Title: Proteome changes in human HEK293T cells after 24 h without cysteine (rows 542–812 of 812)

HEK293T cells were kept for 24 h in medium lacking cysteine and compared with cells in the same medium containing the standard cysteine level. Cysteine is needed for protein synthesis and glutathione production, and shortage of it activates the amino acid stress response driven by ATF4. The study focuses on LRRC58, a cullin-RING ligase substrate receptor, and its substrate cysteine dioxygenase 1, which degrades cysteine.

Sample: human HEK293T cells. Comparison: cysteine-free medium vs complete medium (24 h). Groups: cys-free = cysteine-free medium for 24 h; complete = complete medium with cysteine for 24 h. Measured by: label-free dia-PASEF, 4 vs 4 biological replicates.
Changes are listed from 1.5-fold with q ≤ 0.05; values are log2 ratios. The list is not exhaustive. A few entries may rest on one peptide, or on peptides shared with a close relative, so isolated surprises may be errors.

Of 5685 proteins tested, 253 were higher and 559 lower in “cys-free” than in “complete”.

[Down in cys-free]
• LMOD1 [P29536]	-0.8, 4/4 agree
• HAUS6 [Q7Z4H7]	-0.8, 4/4 agree
• DIAPH1 [O60610]	-0.8, 4/4 agree
• SH3PXD2B [A1X283]	-0.8, 4/4 agree
• PABPC1 [P11940]	-0.8, 4/4 agree
• RANBP2 [P49792]	-0.8, 4/4 agree
• EPB41L5 [Q9HCM4]	-0.8, 4/4 agree
• KANSL3 [Q9P2N6]	-0.8, 4/4 agree
• ORC2 [Q13416]	-0.8, 4/4 agree
• JMJD6 [Q6NYC1]	-0.8, 4/4 agree
• APBB1 [O00213]	-0.8, 4/4 agree
• EBNA1BP2 [Q99848]	-0.8, 4/4 agree
• SCAF4 [O95104]	-0.8, 4/4 agree
• RBM26 [Q5T8P6]	-0.8, 4/4 agree
• FAM120A [Q9NZB2]	-0.8, 4/4 agree
• SIPA1L1 [O43166]	-0.8, 4/4 agree
• IFNGR1 [P15260]	-0.8, 4/4 agree
• MYO6 [Q9UM54]	-0.8, 4/4 agree
• WASL [O00401]	-0.8, 4/4 agree
• KLC2 [Q9H0B6]	-0.8, 4/4 agree
• CACUL1 [Q86Y37]	-0.8, 4/4 agree
• KDM6A [O15550]	-0.8, 4/4 agree
• VCPIP1 [Q96JH7]	-0.8, 4/4 agree
• LRRC59 [Q96AG4]	-0.8, 4/4 agree
• SRCAP [Q6ZRS2]	-0.8, 4/4 agree
• RELCH [Q9P260]	-0.8, 4/4 agree
• CDYL [Q9Y232]	-0.7, 4/4 agree
• SCO1 [O75880]	-0.7, 4/4 agree
• RBM6 [P78332]	-0.7, 4/4 agree
• NUMBL [Q9Y6R0]	-0.7, 4/4 agree
• TOP1 [P11387]	-0.7, 4/4 agree
• BCLAF1 [Q9NYF8]	-0.7, 4/4 agree
• CHD7 [Q9P2D1]	-0.7, 4/4 agree
• FMR1 [Q06787]	-0.7, 4/4 agree
• EIF2A [Q9BY44]	-0.7, 4/4 agree
• DHX36 [Q9H2U1]	-0.7, 4/4 agree
• TTC32 [Q5I0X7]	-0.7, 3/3 agree
• PIK3C2A [O00443]	-0.7, 4/4 agree
• MACF1 [Q9UPN3]	-0.7, 4/4 agree
• EP300 [Q09472]	-0.7, 4/4 agree
• WDR33 [Q9C0J8]	-0.7, 4/4 agree
• DDX54 [Q8TDD1]	-0.7, 4/4 agree
• PRPF40A [O75400]	-0.7, 4/4 agree
• AHDC1 [Q5TGY3]	-0.7, 4/4 agree
• CCNT1 [O60563]	-0.7, 4/4 agree
• LAMB1 [P07942]	-0.7, 4/4 agree
• DDX3X [O00571]	-0.7, 4/4 agree
• SGO2 [Q562F6]	-0.7, 4/4 agree
• WDR62 [O43379]	-0.7, 3/3 agree
• ANLN [Q9NQW6]	-0.7, 4/4 agree
• YLPM1 [P49750]	-0.7, 4/4 agree
• FLNB [O75369]	-0.7, 4/4 agree
• VIRMA [Q69YN4]	-0.7, 4/4 agree
• GIGYF2 [Q6Y7W6]	-0.7, 4/4 agree
• DNAJC21 [Q5F1R6]	-0.7, 4/4 agree
• FBXL19 [Q6PCT2]	-0.7, 4/4 agree
• PPIL4 [Q8WUA2]	-0.7, 4/4 agree
• INPPL1 [O15357]	-0.7, 4/4 agree
• ARHGEF12 [Q9NZN5]	-0.7, 4/4 agree
• ICE1 [Q9Y2F5]	-0.7, 4/4 agree
• RAPGEF6 [Q8TEU7]	-0.7, 4/4 agree
• CC2D1B [Q5T0F9]	-0.7, 4/4 agree
• METTL3 [Q86U44]	-0.7, 4/4 agree
• KIF15 [Q9NS87]	-0.7, 4/4 agree
• EPRS1 [P07814]	-0.7, 4/4 agree
• BCAR1 [P56945]	-0.7, 4/4 agree
• PLEKHG3 [A1L390]	-0.7, 4/4 agree
• PRPF38A [Q8NAV1]	-0.7, 4/4 agree
• KIF5A [Q12840]	-0.7, 4/4 agree
• TEX264 [Q9Y6I9]	-0.7, 4/4 agree
• SKA1 [Q96BD8]	-0.7, 4/4 agree
• SPECC1L [Q69YQ0]	-0.7, 4/4 agree
• MICAL3 [Q7RTP6]	-0.7, 4/4 agree
• DDX17 [Q92841]	-0.7, 4/4 agree
• ARID3B [Q8IVW6]	-0.7, 4/4 agree
• MED15 [Q96RN5]	-0.7, 4/4 agree
• RGCC [Q9H4X1]	-0.7, 4/4 agree
• KIF20B [Q96Q89]	-0.7, 4/4 agree
• PAK2 [Q13177]	-0.7, 4/4 agree
• PARP1 [P09874]	-0.7, 4/4 agree
• HP1BP3 [Q5SSJ5]	-0.7, 4/4 agree
• ARG2 [P78540]	-0.7, 4/4 agree
• ITPRID2 [P28290]	-0.7, 4/4 agree
• AFF1 [P51825]	-0.7, 4/4 agree
• SNIP1 [Q8TAD8]	-0.7, 4/4 agree
• SYNCRIP [O60506]	-0.7, 4/4 agree
• SRRT [Q9BXP5]	-0.7, 4/4 agree
• TTI2 [Q6NXR4]	-0.7, 4/4 agree
• NELFA [Q9H3P2]	-0.7, 4/4 agree
• OR4K3 [Q96R72]	-0.7, 4/4 agree
• TCEAL9 [Q9UHQ7]	-0.7, 4/4 agree
• LARP4B [Q92615]	-0.7, 4/4 agree
• LPCAT1 [Q8NF37]	-0.7, 4/4 agree
• SFPQ [P23246]	-0.7, 4/4 agree
• WASF2 [Q9Y6W5]	-0.7, 4/4 agree
• IGF2BP2 [Q9Y6M1]	-0.7, 4/4 agree
• RBM39 [Q14498]	-0.7, 4/4 agree
• ALKBH5 [Q6P6C2]	-0.7, 4/4 agree
• MCL1 [Q07820]	-0.7, 4/4 agree
• SPTBN1 [Q01082]	-0.7, 4/4 agree
• AATF [Q9NY61]	-0.7, 4/4 agree
• MATR3 [P43243]	-0.7, 4/4 agree
• DLST [P36957]	-0.7, 4/4 agree
• CEP97 [Q8IW35]	-0.7, 4/4 agree
• SPTAN1 [Q13813]	-0.7, 4/4 agree
• PPP4R3B [Q5MIZ7]	-0.7, 4/4 agree
• SATB2 [Q9UPW6]	-0.7, 4/4 agree
• DIDO1 [Q9BTC0]	-0.7, 4/4 agree
• DNAJA1 [P31689]	-0.7, 4/4 agree
• NIFK [Q9BYG3]	-0.7, 4/4 agree
• INCENP [Q9NQS7]	-0.7, 4/4 agree
• WDR36 [Q8NI36]	-0.7, 4/4 agree
• PDS5A [Q29RF7]	-0.7, 4/4 agree
• EXO1 [Q9UQ84]	-0.7, 4/4 agree
• RBM5 [P52756]	-0.7, 4/4 agree
• ARID4B [Q4LE39]	-0.7, 4/4 agree
• GFM1 [Q96RP9]	-0.7, 4/4 agree
• PRC1 [O43663]	-0.7, 4/4 agree
• TRMT1L [Q7Z2T5]	-0.7, 4/4 agree
• DHX16 [O60231]	-0.7, 4/4 agree
• EHBP1 [Q8NDI1]	-0.7, 4/4 agree
• WDHD1 [O75717]	-0.7, 4/4 agree
• CMSS1 [Q9BQ75]	-0.7, 4/4 agree
• MORF4L2 [Q15014]	-0.7, 4/4 agree
• EDC4 [Q6P2E9]	-0.7, 4/4 agree
• EPC2 [Q52LR7]	-0.7, 4/4 agree
• STK4 [Q13043]	-0.7, 4/4 agree
• TPRN [Q4KMQ1]	-0.7, 4/4 agree
• RSL1D1 [O76021]	-0.7, 4/4 agree
• SRFBP1 [Q8NEF9]	-0.7, 4/4 agree
• PACSIN3 [Q9UKS6]	-0.7, 4/4 agree
• USO1 [O60763]	-0.7, 4/4 agree
• RFC1 [P35251]	-0.7, 4/4 agree
• PWWP2A [Q96N64]	-0.7, 4/4 agree
• ATAD1 [Q8NBU5]	-0.7, 4/4 agree
• TRMT1 [Q9NXH9]	-0.7, 4/4 agree
• BRD2 [P25440]	-0.7, 4/4 agree
• SF3A1 [Q15459]	-0.7, 4/4 agree
• POM121 [Q96HA1]	-0.7, 4/4 agree
• ERP44 [Q9BS26]	-0.7, 4/4 agree
• ITSN1 [Q15811]	-0.7, 4/4 agree
• AFF4 [Q9UHB7]	-0.7, 4/4 agree
• FAM98A [Q8NCA5]	-0.7, 4/4 agree
• PDS5B [Q9NTI5]	-0.7, 4/4 agree
• PDE4DIP [Q5VU43]	-0.7, 4/4 agree
• ARHGAP17 [Q68EM7]	-0.7, 4/4 agree
• CAMSAP1 [Q5T5Y3]	-0.7, 4/4 agree
• PLS1 [Q14651]	-0.7, 4/4 agree
• CHD4 [Q14839]	-0.7, 4/4 agree
• NUFIP1 [Q9UHK0]	-0.7, 4/4 agree
• SLC25A24 [Q6NUK1]	-0.7, 4/4 agree
• MORC3 [Q14149]	-0.7, 4/4 agree
• HIP1 [O00291]	-0.7, 4/4 agree
• KHDC4 [Q7Z7F0]	-0.7, 4/4 agree
• WAC [Q9BTA9]	-0.6, 4/4 agree
• ANKRD17 [O75179]	-0.6, 4/4 agree
• FNDC3A [Q9Y2H6]	-0.6, 4/4 agree
• EDC3 [Q96F86]	-0.6, 4/4 agree
• ZMYM4 [Q5VZL5]	-0.6, 4/4 agree
• WDR46 [O15213]	-0.6, 4/4 agree
• METTL14 [Q9HCE5]	-0.6, 4/4 agree
• HS1BP3 [Q53T59]	-0.6, 4/4 agree
• CRACR2A [Q9BSW2]	-0.6, 4/4 agree
• RRN3 [Q9NYV6]	-0.6, 4/4 agree
• CBX2 [Q14781]	-0.6, 4/4 agree
• PHLDB2 [Q86SQ0]	-0.6, 4/4 agree
• KIF23 [Q02241]	-0.6, 4/4 agree
• RAB11FIP1 [Q6WKZ4]	-0.6, 4/4 agree
• TAF4 [O00268]	-0.6, 4/4 agree
• VCL [P18206]	-0.6, 4/4 agree
• SMARCA5 [O60264]	-0.6, 4/4 agree
• RBSN [Q9H1K0]	-0.6, 4/4 agree
• RBM34 [P42696]	-0.6, 4/4 agree
• DNAJC1 [Q96KC8]	-0.6, 4/4 agree
• DLAT [P10515]	-0.6, 4/4 agree
• GOLGA5 [Q8TBA6]	-0.6, 4/4 agree
• CWC27 [Q6UX04]	-0.6, 4/4 agree
• ERCC6 [Q03468]	-0.6, 4/4 agree
• ELF1 [P32519]	-0.6, 4/4 agree
• NEMF [O60524]	-0.6, 4/4 agree
• EIF5B [O60841]	-0.6, 4/4 agree
• NCOA3 [Q9Y6Q9]	-0.6, 4/4 agree
• HELLS [Q9NRZ9]	-0.6, 4/4 agree
• KIF22 [Q14807]	-0.6, 4/4 agree
• CAMSAP2 [Q08AD1]	-0.6, 4/4 agree
• PLCB3 [Q01970]	-0.6, 4/4 agree
• MAPRE2 [Q15555]	-0.6, 4/4 agree
• SPAG5 [Q96R06]	-0.6, 4/4 agree
• KIF18B [Q86Y91]	-0.6, 4/4 agree
• LARP4 [Q71RC2]	-0.6, 4/4 agree
• RNF213 [Q63HN8]	-0.6, 4/4 agree
• UBXN2B [Q14CS0]	-0.6, 4/4 agree
• ADNP [Q9H2P0]	-0.6, 4/4 agree
• SIPA1 [Q96FS4]	-0.6, 3/3 agree
• EIF2B4 [Q9UI10]	-0.6, 4/4 agree
• PPFIBP1 [Q86W92]	-0.6, 4/4 agree
• ATP6AP1 [Q15904]	-0.6, 4/4 agree
• CDK11B [P21127]	-0.6, 4/4 agree
• CCNB1 [P14635]	-0.6, 3/3 agree
• EPB41 [P11171]	-0.6, 4/4 agree
• ATP5F1A [P25705]	-0.6, 4/4 agree
• MPRIP [Q6WCQ1]	-0.6, 4/4 agree
• PICALM [Q13492]	-0.6, 4/4 agree
• DDX5 [P17844]	-0.6, 4/4 agree
• GIPC1 [O14908]	-0.6, 4/4 agree
• WASF1 [Q92558]	-0.6, 4/4 agree
• MYBBP1A [Q9BQG0]	-0.6, 4/4 agree
• SSBP3 [Q9BWW4]	-0.6, 4/4 agree
• THOC2 [Q8NI27]	-0.6, 4/4 agree
• ATXN7L2 [Q5T6C5]	-0.6, 4/4 agree
• GTF3C1 [Q12789]	-0.6, 4/4 agree
• FYCO1 [Q9BQS8]	-0.6, 4/4 agree
• MGA [Q8IWI9]	-0.6, 4/4 agree
• CCDC88A [Q3V6T2]	-0.6, 4/4 agree
• HMCES [Q96FZ2]	-0.6, 4/4 agree
• BECN1 [Q14457]	-0.6, 4/4 agree
• SRBD1 [Q8N5C6]	-0.6, 4/4 agree
• RPAP1 [Q9BWH6]	-0.6, 4/4 agree
• TRIM25 [Q14258]	-0.6, 4/4 agree
• LEMD3 [Q9Y2U8]	-0.6, 4/4 agree
• BAIAP2L1 [Q9UHR4]	-0.6, 4/4 agree
• ARL6IP4 [Q66PJ3]	-0.6, 4/4 agree
• CEP164 [Q9UPV0]	-0.6, 4/4 agree
• SMARCAD1 [Q9H4L7]	-0.6, 4/4 agree
• OGFR [Q9NZT2]	-0.6, 4/4 agree
• PHC1 [P78364]	-0.6, 4/4 agree
• CORO1C [Q9ULV4]	-0.6, 4/4 agree
• FEN1 [P39748]	-0.6, 4/4 agree
• ZFC3H1 [O60293]	-0.6, 4/4 agree
• SEL1L [Q9UBV2]	-0.6, 4/4 agree
• BRAP [Q7Z569]	-0.6, 4/4 agree
• CLCC1 [Q96S66]	-0.6, 4/4 agree
• CWF19L2 [Q2TBE0]	-0.6, 4/4 agree
• CD320 [Q9NPF0]	-0.6, 4/4 agree
• RUFY1 [Q96T51]	-0.6, 4/4 agree
• DNAJB12 [Q9NXW2]	-0.6, 4/4 agree
• SPART [Q8N0X7]	-0.6, 4/4 agree
• GJA1 [P17302]	-0.6, 4/4 agree
• KAT7 [O95251]	-0.6, 4/4 agree
• EIF4G1 [Q04637]	-0.6, 4/4 agree
• KIF11 [P52732]	-0.6, 4/4 agree
• BUB1 [O43683]	-0.6, 4/4 agree
• NVL [O15381]	-0.6, 4/4 agree
• SEPTIN6 [Q14141]	-0.6, 4/4 agree
• EDEM3 [Q9BZQ6]	-0.6, 4/4 agree
• MSH3 [P20585]	-0.6, 4/4 agree
• API5 [Q9BZZ5]	-0.6, 4/4 agree
• CTDSPL2 [Q05D32]	-0.6, 4/4 agree
• BLM [P54132]	-0.6, 4/4 agree
• ATAD2 [Q6PL18]	-0.6, 4/4 agree
• GOLM2 [Q6P4E1]	-0.6, 4/4 agree
• RACGAP1 [Q9H0H5]	-0.6, 4/4 agree
• USP10 [Q14694]	-0.6, 4/4 agree
• DENND4C [Q5VZ89]	-0.6, 4/4 agree
• SPEN [Q96T58]	-0.6, 4/4 agree
• BAG6 [P46379]	-0.6, 4/4 agree
• PPFIA1 [Q13136]	-0.6, 4/4 agree
• ATAD5 [Q96QE3]	-0.6, 4/4 agree
• OTUD7B [Q6GQQ9]	-0.6, 4/4 agree
• C15orf39 [Q6ZRI6]	-0.6, 4/4 agree
• DMD [P11532]	-0.6, 4/4 agree
• CCNK [O75909]	-0.6, 4/4 agree
• TAF8 [Q7Z7C8]	-0.6, 4/4 agree
• U2AF2 [P26368]	-0.6, 4/4 agree
• STRBP [Q96SI9]	-0.6, 4/4 agree
• CCP110 [O43303]	-0.6, 4/4 agree
• UBE2C [O00762]	-0.6, 4/4 agree
• ELOA [Q14241]	-0.6, 4/4 agree
• TJP1 [Q07157]	-0.6, 4/4 agree
• TOMM70 [O94826]	-0.6, 4/4 agree
• MTDH [Q86UE4]	-0.6, 4/4 agree